== Saccharomyces cerevisiae Uridine kinase (URK1) ==

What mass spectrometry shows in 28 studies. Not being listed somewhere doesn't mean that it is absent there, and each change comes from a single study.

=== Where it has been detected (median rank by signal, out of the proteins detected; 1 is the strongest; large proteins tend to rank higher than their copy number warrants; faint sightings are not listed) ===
- cultured cells	rank 2200 of 4000 (25 studies, middle half 2100 to 2600)

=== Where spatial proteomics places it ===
- nucleus	yeast cells

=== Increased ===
- Saccharomyces cerevisiae cells | 2 h recovery vs YPE growth, wild type | 1.6× (n=3)

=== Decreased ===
- wild-type Saccharomyces cerevisiae cells grown in SCD medium | tunicamycin (4 h) vs untreated | 3.7× (n=4)
- wild-type Saccharomyces cerevisiae cells grown in SCD medium | rpn4 deletion vs wild type, both untreated | 1.5× (n=4)
- wild-type Saccharomyces cerevisiae cells grown in SCD medium | tunicamycin (4 h) vs untreated, in rpn4 deletion cells | 1.7× (n=4)
- Saccharomyces cerevisiae chemostat cultures at dilution rate 0.2 per hour | nitrogen limitation (C/N 30) vs carbon limitation | 1.4× (n=2)
- Saccharomyces cerevisiae chemostat cultures at dilution rate 0.2 per hour | nitrogen limitation (C/N 50) vs carbon limitation | 1.6× (n=2)

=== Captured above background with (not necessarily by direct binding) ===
- cytosol fraction of Saccharomyces cerevisiae enriched for sterol-binding proteins, captured with photoreactive clickable cholesterol | UV-crosslinked photoreactive cholesterol pull-down vs non-crosslinked control | 2.5× (n=4)

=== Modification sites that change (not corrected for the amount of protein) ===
- S14 phosphorylation (P27515): Saccharomyces cerevisiae cells grown in synthetic dextrose complete medium | rapamycin for 1 h vs untreated, in npr1 deletion cells | 6.1× lower (n=3)
- S17 phosphorylation (P27515): Saccharomyces cerevisiae wild-type cells grown in synthetic dextrose complete medium | nitrogen starvation vs exponential growth, wild type | 4.7× lower (n=6)